== CGNL1, Cingulin-like protein 1 in Homo sapiens ==

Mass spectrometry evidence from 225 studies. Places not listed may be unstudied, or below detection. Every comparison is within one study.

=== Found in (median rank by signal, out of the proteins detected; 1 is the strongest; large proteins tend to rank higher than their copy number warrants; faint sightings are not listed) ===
- iPSC-derived retinal pigment epithelium | rank 240 of 7600 (1 study)
- ARPE-19 cells | rank 300 of 8300 (1 study)
- anterior lens capsule | rank 310 of 5500 (1 study)
- retinal pigment epithelium | rank 430 of 7100 (1 study)
- kidney tubulointerstitium | rank 440 of 6800 (1 study)
- renal proximal tubular epithelial cells | rank 460 of 7500 (1 study)
- renal proximal tubular epithelial cells (Homo sapiens with BK polyomavirus) | rank 520 of 7500 (1 study)
- testis | rank 330 of 2000 (1 study)
- naive pluripotent stem cells | rank 490 of 4300 (1 study)
- kidney organoids | rank 490 of 4200 (1 study)
- iPSC-derived cardiac cells | rank 670 of 6800 (1 study)
- kidney tubules | rank 620 of 5000 (1 study)
- embryoid bodies | rank 770 of 7200 (1 study)
- Hep3B2.1-7 cells | rank 900 of 6600 (1 study)
- endothelial colony forming cells | rank 1100 of 8300 (1 study)
- kidney cortex | rank 840 of 4600 (2 studies, 500 to 1200)
- glomeruli | rank 990 of 3800 (2 studies, 900 to 1100)
- valve interstitial cells | rank 1500 of 7600 (1 study)
- embryonic stem cells | rank 1500 of 7100 (6 studies, 930 to 2700)
- liver spheroids | rank 1400 of 5900 (1 study)
- SNU-423 cells | rank 1600 of 6600 (1 study)
- SU-DIPGXIII cells | rank 1000 of 2600 (1 study)
- lentoid bodies | rank 1900 of 8700 (1 study)
- dermal microvascular endothelial cells | rank 1600 of 6500 (1 study)
- induced pluripotent stem cells | rank 1800 of 7300 (18 studies, middle half 1200 to 2900)
- cardiac endothelial cells | rank 1900 of 8400 (1 study)
- glomerulus | rank 900 of 1800 (4 studies, 440 to 1300)
- iPSC-derived cardiomyocytes | rank 1700 of 6200 (5 studies, 1300 to 3300)
- kidney | rank 1200 of 3200 (7 studies, 280 to 1500)
- iPSC-derived cardioids | rank 1500 of 4600 (1 study)
- kidney endothelial cells | rank 2000 of 8500 (1 study)
- CD8+ T cell clones | rank 1200 of 2800 (1 study)
- coronary artery endothelial cells | rank 1600 of 4800 (2 studies, 1200 to 1900)
- ChiPS4 cells | rank 1400 of 3900 (1 study)
- hepatocyte spheroids | rank 1400 of 3400 (2 studies, 780 to 2000)
- liver | rank 1600 of 4900 (15 studies, middle half 1200 to 2100)
- aortic endothelial cells | rank 2200 of 8600 (1 study)
- hepatocytes | rank 1400 of 3500 (7 studies, 1000 to 2200)
- synovial membrane | rank 2000 of 7000 (1 study)
- lung endothelial cells | rank 2300 of 8500 (1 study)
- EA.hy926 cells | rank 2300 of 7900 (2 studies, 2000 to 2600)
- tumor | rank 2100 of 6200 (1 study)
- hESC-derived organoids | rank 2300 of 7200 (1 study)
- iPS cells | rank 1700 of 3800 (4 studies, 1100 to 2900)
- midbrain organoids | rank 2100 of 6300 (1 study)
- blastocyst | rank 2100 of 5800 (1 study)
- D283 Med cells | rank 2700 of 9600 (1 study)
- cardiac organoids | rank 2200 of 6600 (1 study)
- brain endothelial cells | rank 2600 of 8500 (1 study)
- metastatic pancreatic ductal adenocarcinoma tumor | rank 2300 of 7000 (1 study)
- iPSC-derived cardiomyocyte differentiation culture | rank 1800 of 4400 (1 study)
- skull | rank 2000 of 5100 (1 study)
- liver endothelial cells | rank 2600 of 8400 (1 study)
- RCC4 cells | rank 2300 of 6300 (1 study)
- KM12SM cells | rank 2400 of 6700 (1 study)
- esophagus | rank 2300 of 6000 (1 study)
- stem cell-derived cerebral organoids | rank 2200 of 5600 (1 study)
- SW620 cells | rank 2400 of 6800 (1 study)
- lung | rank 2700 of 8300 (2 studies, 2200 to 3200)
- foreskin fibroblasts | rank 2800 of 9000 (1 study)
- VCaP cells | rank 2400 of 6300 (2 studies, 1300 to 3400)
- urine | rank 1400 of 2300 (1 study)
- glioblastoma cells | rank 2600 of 7200 (1 study)
- trophectoderm-like cells | rank 2900 of 8600 (1 study)
- cerebral organoids | rank 2400 of 6100 (3 studies, 1800 to 3500)
- kidney tubular epithelial cells | rank 3000 of 9200 (1 study)
- prostate cancer cells | rank 3000 of 8400 (2 studies, 1300 to 4600)
- choroid plexus organoids | rank 2600 of 6300 (1 study)
- vertebra | rank 2500 of 5700 (1 study)
- iPSC-derived endothelial cells | rank 2700 of 6700 (1 study)
- mesenchymal stem cells | rank 3000 of 7500 (1 study)
- heart left ventricle | rank 1700 of 2500 (1 study)
- 2102Ep cells | rank 1900 of 3200 (1 study)
- prefrontal cortex | rank 3200 of 8500 (1 study)
- lung tumor | rank 2800 of 6600 (2 studies, 2700 to 3000)
- KM12C cells | rank 2900 of 6800 (1 study)
- mitral valve | rank 2000 of 3000 (1 study)
- SK-MEL-2 cells | rank 3000 of 6600 (1 study)
- adrenal gland | rank 2900 of 6300 (3 studies, 1400 to 4300)
- H9 embryonic stem cells | rank 2600 of 4600 (1 study)
- umbilical vein endothelial cells | rank 2900 of 5600 (2 studies, 2300 to 3400)
- iPSC-derived astrocytes | rank 3000 of 6100 (2 studies, 2400 to 3600)
- SW1463 cells | rank 3600 of 8600 (1 study)
- prostate | rank 2700 of 4700 (2 studies, 1400 to 4000)
- HUVEC | rank 3400 of 7500 (4 studies, 2200 to 4600)
- HepG2 cells | rank 3500 of 7900 (6 studies, 800 to 6100)
- brain microvascular endothelial cells | rank 3200 of 6500 (2 studies, 2200 to 4200)
- prostate cancer organoids | rank 3400 of 7100 (1 study)
- blood outgrowth endothelial cells | rank 3800 of 8300 (1 study)
- pancreatic islets | rank 2900 of 4700 (1 study)
- Panc-1 cells | rank 3600 of 7000 (2 studies, 3000 to 4100)
- MD55A3 cells | rank 3800 of 7700 (1 study)
- proximal tubular epithelial cells | rank 3500 of 6400 (1 study)
- exocrine pancreas | rank 3300 of 5800 (2 studies, 2800 to 3900)
- germinal vesicle oocytes | rank 3400 of 6000 (1 study)
- skin tumor | rank 3500 of 6500 (1 study)
- brain organoids (Homo sapiens with Oropouche virus) | rank 3200 of 5200 (1 study)
- HT-29 cells | rank 4300 of 9400 (2 studies, 2500 to 6100)
- pancreatic tumor | rank 4100 of 8200 (2 studies, 4000 to 4200)
- CD34+ hematopoietic stem/progenitor cells | rank 3900 of 7000 (1 study)
- melanoma | rank 4000 of 7300 (1 study)
- primary hepatocytes | rank 3400 of 5400 (2 studies, 3300 to 3600)
- glioma stem cells | rank 4300 of 8500 (2 studies, 3600 to 5000)
- right atrium | rank 3400 of 5200 (1 study)
- MDA-MB-231 cells | rank 4300 of 8200 (2 studies, 3600 to 5000)
- U251 cells | rank 3600 of 5400 (1 study)
- HAP1 cells | rank 4200 of 7200 (3 studies, 3800 to 5900)
- Huh7 cells (Homo sapiens with Severe acute respiratory syndrome coronavirus 2) | rank 3800 of 5900 (2 studies, 2800 to 4700)
- white matter | rank 4100 of 6900 (1 study)
- breast | rank 4300 of 7300 (1 study)
- HT-1080 cells | rank 4700 of 8500 (2 studies, 3400 to 6000)
- 2-cell embryo | rank 4100 of 6100 (1 study)
- iPSC-derived midbrain progenitor cells | rank 4400 of 6700 (1 study)
- A-498 cells | rank 4700 of 7400 (1 study)
- cultured cancer cells | rank 5000 of 8300 (1 study)
- medulloblastoma | rank 4600 of 7200 (1 study)
- EBC-1 cells | rank 4700 of 7100 (1 study)
- Huh7 cells | rank 5000 of 7900 (6 studies, 4200 to 5700)
- Huh7 cells (Homo sapiens with MERS coronavirus) | rank 4700 of 6900 (1 study)
- HEK293 cells | rank 5400 of 8900 (3 studies, 4900 to 6100)
- T47D cells | rank 4800 of 6900 (1 study)
- HCT116 cells | rank 5500 of 9000 (2 studies, 5000 to 6000)
- U2OS cells | rank 5200 of 8000 (1 study)
- PSN1 cells | rank 6000 of 8900 (1 study)
- 1321N1 cells | rank 6700 of 11000 (1 study)

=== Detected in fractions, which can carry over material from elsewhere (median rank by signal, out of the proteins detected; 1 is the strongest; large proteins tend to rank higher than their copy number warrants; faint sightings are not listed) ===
- cerebral cortex, microvessels | rank 410 of 6100 (1 study)
- brain microvessels, microvessels | rank 280 of 1600 (1 study)
- kidney organoids, cellular fraction | rank 500 of 4100 (1 study)
- liver, RIPA-soluble fraction | rank 370 of 2200 (1 study)
- liver, RIPA-insoluble fraction | rank 350 of 1600 (1 study)
- Huh7 cells, nucleus | rank 670 of 4200 (1 study)
- liver, low-speed pellet | rank 740 of 3600 (1 study)
- ARPE-19 cells, early endosomes | rank 690 of 2600 (1 study)

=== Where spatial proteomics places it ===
- centrosome (UniProt gives cell junction and tight junction) | HEK293 cells
- mitochondrion (UniProt gives cell junction and tight junction) | Flp-In 293 cells

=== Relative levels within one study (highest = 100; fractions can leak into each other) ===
- biliary tract cancer cell lines 100, prostate cancer cell lines 51, liver cancer cell lines 45, ovary cancer cell lines 41, down to haematopoietic and lymphoid cancer cell lines 14
- SK-BR-3 cells 100, HCC1187 cells 69, HCC1937 cells 40, BT-549 cells 39, down to HCC70 cells 27
- HCC1419 cells 100, CAL-51 cells 81, HCC1143 cells 27, MDA-MB-157 cells 27, down to T47D cells 18
- SUM185PE cells 100, HCC1599 cells 38, HCC1937 cells 32, HCC2157 cells 30, down to BT-549 cells 24
- hepatocytes 100, Kupffer cells 3
- induced pluripotent stem cells 100, embryoid bodies 42, foreskin fibroblasts 14
- induced pluripotent stem cells 100, HT-29 cells 17, RKO cells 5
- embryonic stem cells 100, embryoid bodies 49, foreskin fibroblasts 36
- embryonic stem cells 100, embryoid bodies 74, foreskin fibroblasts 32
- induced pluripotent stem cells 100, iPSC-derived endothelial cells 27, HUVEC 17

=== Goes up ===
- 3D spheroids of primary human hepatocytes; serum-free substitute vs fetal bovine serum at seeding, 3 weeks culture: 1.6x (n=4)
- human induced pluripotent stem cells 201B7 vs human dermal fibroblasts HDF1388 in culture; iPSC 201B7 vs parental dermal fibroblasts: quantified only in iPSC (n=3)
- immortalized human KM155C25 skeletal muscle satellite cells; differentiation day 1 (24 h) vs proliferating myoblasts (day -1): 2x (n=3)
- immortalized human KM155C25 skeletal muscle satellite cells; differentiation day 2 (48 h) vs proliferating myoblasts (day -1): 1.4x (n=3)
- human PANC-1 pancreatic cancer cells; RMC-7977 (168 h) vs DMSO: 2.9x (n=3)
- human ReNcell neural stem cells differentiated into neurons; day 18 vs day 0 of neuronal induction, 2D culture: 1.4x (n=2)
- human ReNcell neural stem cells differentiated into neurons; day 18 vs day 0 of neuronal induction, 3D culture: 1.3x (n=2)
- human induced pluripotent stem cell-derived retinal pigment epithelium monolayers; 48 h after enzymatic dissociation vs undissociated monolayer: 1.4x (n=3)
- human SW620 colorectal adenocarcinoma cells vs human SW480 colorectal adenocarcinoma cells; SW620 vs SW480 cells: 1.4x (n=3)
- human U251 glioblastoma cells under continuous temozolomide treatment; temozolomide for 10 days vs untreated: 1.7x (n=5)
- chromatin fraction of human U2OS cells; H2O2 (60 min) vs untreated: 3x (n=4)
- primary human umbilical vein endothelial cells (HUVEC); 1 mM glyoxal (48 h) vs untreated: 1.6x (n=4)
- tissue-engineered human veins; reconditioning with whole blood vs decellularized: 1.8x (n=15)

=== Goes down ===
- adrenal gland tissue from children; adrenocortical tumour vs normal adrenal tissue: 1.7x (n=32)
- differentiated polarized monolayers of human ARPE-19 cells; LPS (24 h) vs untreated: 1.5x (n=3)
- brain organoids derived from human induced pluripotent stem cells; prototypic OROV BeAn infection vs mock: quantified only in Mock (n=3)
- brain organoids derived from human induced pluripotent stem cells; novel reassortant OROV infection vs mock: quantified only in Mock (n=3)
- surgically resected breast tissue from patients with triple-negative breast cancer; triple-negative breast tumor vs matched adjacent non-tumor tissue: 3.6x (n=9)
- primary human coronary artery endothelial cells cultured for 7 days; 1% O2 vs 20% O2 for 7 days: 2x (n=5)
- 10-week cortical organoids differentiated from human induced pluripotent stem cells vs human induced pluripotent stem cells (UCLiOO017-A-1 line); cortical organoids (IDMA medium) vs undifferentiated iPSCs: quantified only in iPSC (n=3)
- embryoid bodies differentiated from human hi12 iPSCs vs human hi12 induced pluripotent stem cells; embryoid bodies vs iPSCs: 2.4x (n=3)
- embryoid bodies differentiated from human H9 embryonic stem cells vs human H9 embryonic stem cells; embryoid body differentiation vs undifferentiated stem cells: 2x (n=3)
- embryoid bodies differentiated from human HS980 embryonic stem cells vs human HS980 embryonic stem cells; embryoid body differentiation vs undifferentiated stem cells: 1.3x (n=3)
- human HEK293 wild-type cells; hypoxia (1% O2, 1 week) vs normoxia (21% O2): 2.6x (n=3)
- human HEK293T cells; chronic heat stress 39 °C for 4 days vs 37 °C, wild type: 2.1x (n=3)
- human HEK293T cells; DMAC1 knockout vs wild type: 1.7x (n=3)
- human HEK293T cells; NDUFS2 knockout vs wild type: 1.5x (n=3)
- human HEK293T cells; MG132 vs DMSO in cysteine-free medium: 1.5x (n=4)
- 3D spheroids of primary human hepatocytes; two weeks vs one week in culture, untreated: 2x (n=3)
- 3D spheroids of primary human hepatocytes; serum-free substitute vs fetal bovine serum at seeding, 1 week culture: 2.1x (n=4)
- human hiPSC-derived Ngn2-induced neurons vs human hiPSCs; Ngn2-induced neurons (18 days) vs hiPSCs: 22x (n=2)
- H9 human embryonic stem cells differentiating into induced neurons by NGN2 induction; day 1 vs day 0 of neuronal differentiation: 1.8x (n=2)
- H9 human embryonic stem cells differentiating into induced neurons by NGN2 induction; day 2 vs day 0 of neuronal differentiation: 1.5x (n=2)
- H9 human embryonic stem cells differentiating into induced neurons by NGN2 induction; day 4 vs day 0 of neuronal differentiation: 2.2x (n=2)
- H9 human embryonic stem cells differentiating into induced neurons by NGN2 induction; day 6 vs day 0 of neuronal differentiation: 2.2x (n=2); this study has 3 more such comparisons
- human iPSC-derived cells carrying doxycycline-inducible NGN2, cultured feeder-free; day 7 of neuronal induction vs undifferentiated iPSCs: 6.9x (n=3)
- human iPSC-derived cells carrying doxycycline-inducible NGN2, cultured feeder-free; day 14 of neuronal induction vs undifferentiated iPSCs: quantified only in iPSC (n=3)
- human iPSC-derived endothelial cells vs human induced pluripotent stem cells; iPSC-derived endothelial cells (day 21) vs undifferentiated iPSCs: 3.5x (n=3)
- human induced pluripotent stem cells differentiated into keratinocytes in culture; day 17 of differentiation vs day 0: 6.6x (n=5)
- human KOLF2.1J iPSCs differentiated into neurons in culture; day 3 of neuronal differentiation vs undifferentiated iPSCs: 5.5x (n=5)
- human KOLF2.1J iPSCs differentiated into neurons in culture; day 21 of neuronal differentiation vs undifferentiated iPSCs: 2.1x (n=5)
- human KOLF2.1J iPSCs differentiated into neurons in culture; day 28 of neuronal differentiation vs undifferentiated iPSCs: quantified only in day 0 (n=5)
- human NGN3-inducible iPSC-derived neurons (NGN3m line) differentiated in culture; day 1 vs day 0 of doxycycline-induced NGN3 differentiation: 20x (n=3)
- human NGN3-inducible iPSC-derived neurons (NGN3m line) differentiated in culture; day 5 vs day 0 of doxycycline-induced NGN3 differentiation: quantified only in Day 0 (n=3)
- human Ff-I01 iPSCs differentiated into hepatocyte-like cells in 2D culture; day 9 of differentiation vs day 0 iPSCs: 1.6x (n=3)
- human Ff-I01 iPSCs differentiated into hepatocyte-like cells in 2D culture; day 11 of differentiation vs day 0 iPSCs: 2.6x (n=3)
- human Ff-I01 iPSCs differentiated into hepatocyte-like cells in 2D culture; day 13 of differentiation vs day 0 iPSCs: 2.1x (n=3)
- human Ff-I01 iPSCs differentiated into hepatocyte-like cells in 2D culture; day 17 of differentiation vs day 0 iPSCs: 1.6x (n=2)
- human Ff-I01 iPSCs differentiated into hepatocyte-like cells in 2D culture; day 21 of differentiation vs day 0 iPSCs: 1.9x (n=3)
- iPSC-derived kidney organoids at day 25 of differentiation; hypoxia (1% O2, 48 h) then 5-day normoxic recovery vs normoxia at day 25: 1.6x (n=4)
- kidney organoids differentiated from human induced pluripotent stem cells; day 34 vs day 22 of differentiation: 7.5x (n=3)
- RIPA-insoluble protein fraction of human liver tissue; severe alcohol-related hepatitis vs healthy liver: 5.5x (n=11)
- lung tissue of non-small cell lung cancer patients; lung tumor vs normal tumor-adjacent tissue: 2.5x (n=25)
- early-stage non-small cell lung cancer tumours; squamous cell carcinoma vs adenocarcinoma: 1.4x (n=32)
- early-stage non-small cell lung cancer tumours; large cell carcinoma vs adenocarcinoma: 1.4x (n=22)
- early-stage non-small cell lung cancer tumours; large cell neuroendocrine carcinoma vs adenocarcinoma: 1.4x (n=10)
- human MDA-MB-231 breast cancer cells; WEHI-092 (6 h) vs DMSO: quantified only in control 6 h (n=5)
- WHO grade I meningioma tumour tissue from patients; formalin-fixed paraffin-embedded vs fresh frozen preservation: 1.6x (n=8)
- neural progenitor cells differentiated from human induced pluripotent stem cells vs human induced pluripotent stem cells; neural progenitor cells vs pluripotent stem cells: 2.9x (n=6)
- 3D neural stem cell spheroids derived from human SBAD2 iPSCs by neural induction vs human SBAD2 induced pluripotent stem cells; day 21 neural stem cells vs day 0 iPSCs: quantified only in hiPSC D0 (n=5)
- human induced pluripotent stem cell-derived retinal pigment epithelium monolayers; 12 h after enzymatic dissociation vs undissociated monolayer: 1.4x (n=3)
- human SKOV3-IP1 ovarian cancer cells; 500 nM decitabine vs untreated: 5.5x (n=3)
- human pluripotent stem cells differentiating into cerebral organoids; 1 day vs 0 min of differentiation: 1.3x (n=4)
- human pluripotent stem cells differentiating into cerebral organoids; 4 days vs 0 min of differentiation: 1.6x (n=4)
- human pluripotent stem cells differentiating into cerebral organoids; 8 days vs 0 min of differentiation: 1.6x (n=4)
- human U251 glioblastoma cells; 10 µM L41 (72 h) vs untreated: 1.6x (n=3)

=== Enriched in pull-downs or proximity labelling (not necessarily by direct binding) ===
- streptavidin pull-downs of biotinylated proteins from human HEK293 T-REx cells expressing miniTurboID-V5; PRICKLE2 miniTurboID vs miniTurboID alone: 5.1x (n=5)
- streptavidin pull-downs of biotinylated proteins from human HEK293 T-REx cells expressing miniTurboID-V5; PRICKLE3 miniTurboID vs miniTurboID alone: 3.6x (n=5)
- anti-MFN2 immunoprecipitations from human MShef11 embryonic stem cells vs anti-IgG control immunoprecipitations from human MShef11 embryonic stem cells; MFN2 pull-down vs IgG control pull-down, in wild-type cells: 2.9x (n=3)

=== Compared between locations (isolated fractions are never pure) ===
- Homo sapiens; embryonic stem cells vs foreskin fibroblasts: 1.6x higher (n=3)
- Homo sapiens; fibroblasts vs iPSCs: 7.1x lower (n=3)
- Homo sapiens; foreskin fibroblasts vs H9 embryonic stem cells: 2.7x lower (n=3)
- Homo sapiens; foreskin fibroblasts vs HS980 embryonic stem cells: 3.1x lower (n=3)
- Homo sapiens; immortalized HCMEC/D3 cells vs primary HBMVEC: 2.8x lower (n=3)
- human HEK293T cells expressing cleavable epitope-tagged REEP5; microsomes vs cell lysate: 1.4x lower (n=3)
- Homo sapiens; hepatic stellate cells vs hepatocytes: quantified only in Hepatocytes (n=3)
- Homo sapiens; HT-29 cells vs iPSCs: 5.7x lower (n=3)
- Homo sapiens; HUVECs vs iPSCs: 5.9x lower (n=3)
- Homo sapiens; hiPS cells vs HEK293 cells, both carrying inducible KRAB-dCas9: 20x higher (n=3)
- Homo sapiens; liver sinusoidal endothelial cells vs hepatocytes: quantified only in Hepatocytes (n=3)
- Homo sapiens; RKO cells vs iPSCs: 20x lower (n=3)

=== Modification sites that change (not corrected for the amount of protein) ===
- S112 phosphorylation (Q0VF96): human ML-1 cells; 10% serum (10 min) vs untreated: 1.7x lower (n=4)
- S198 phosphorylation (Q0VF96): human ML-1 cells; 10% serum (10 min) vs untreated: 1.7x lower (n=4)
- S198 and/or S202 phosphorylation (Q0VF96): human 59M ovarian cancer cells; CT45 siRNA vs control siRNA, untreated: 1.8x higher (n=4)
- S198 and/or S202 phosphorylation (Q0VF96): human 59M ovarian cancer cells; CT45 siRNA vs control siRNA, carboplatin: 1.7x higher (n=4)
- S261 phosphorylation (Q0VF96): human pluripotent stem cells differentiating into cerebral organoids; 1 day vs 0 min of differentiation: 1.5x lower (n=4)
- S261 phosphorylation (Q0VF96): human pluripotent stem cells differentiating into cerebral organoids; 4 days vs 0 min of differentiation: 3.4x lower (n=4)
- S261 phosphorylation (Q0VF96): human pluripotent stem cells differentiating into cerebral organoids; 8 days vs 0 min of differentiation: 3.2x lower (n=4)
- S283 phosphorylation (Q0VF96): human coronary artery endothelial cells in culture; VEGFA (15 min) vs untreated: 1.7x higher (n=4)
- S283 phosphorylation (Q0VF96): human NCI-H358 lung cancer cells; MRTX1257 (24 h) vs DMSO: 1.5x lower (n=4)
- S283 phosphorylation (Q0VF96): human RPE1 epithelial cells; DYRK1B-SFB overexpression (doxycycline, 36 h) vs DYRK1B control line: 1.4x higher (n=2)
- S283 phosphorylation (Q0VF96): human RPE-1 retinal pigment epithelial cells; DYRK1A(WT)-SFB overexpression vs parental: 1.7x higher (n=4)
- S283 phosphorylation (Q0VF96): human pluripotent stem cells differentiating into cerebral organoids; 8 days vs 0 min of differentiation: 1.3x lower (n=4)
- S300 phosphorylation (Q0VF96): human ML-1 cells; 10% serum (10 min) vs untreated: 11x lower (n=4)
- S414 phosphorylation (Q0VF96): human NCI-H358 lung cancer cells; MRTX1257 (24 h) vs DMSO: 1.7x lower (n=4)
- T513 phosphorylation (Q0VF96): human NCI-H358 lung cancer cells; MRTX1257 (24 h) vs DMSO: 1.7x lower (n=4)
- T513 phosphorylation (Q0VF96): human RPE-1 retinal pigment epithelial cells; DYRK1A(WT)-SFB overexpression vs parental: 2.1x higher (n=4)